**Tc00.1047053508543.100 Eukaryotic translation initiation factor 3 subunit h in Trypanosoma cruzi**

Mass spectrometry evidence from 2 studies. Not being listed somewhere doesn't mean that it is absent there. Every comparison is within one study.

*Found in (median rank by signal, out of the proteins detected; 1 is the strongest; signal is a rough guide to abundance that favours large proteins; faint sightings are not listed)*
• epimastigotes  no. 790 of 7500 (1 study)
• amastigotes  no. 710 of 4700 (1 study)
• cultured cells  no. 470 of 1900 (1 study)
• cultured cells  no. 520 of 1900 (1 study)
• trypomastigotes  no. 850 of 3400 (1 study)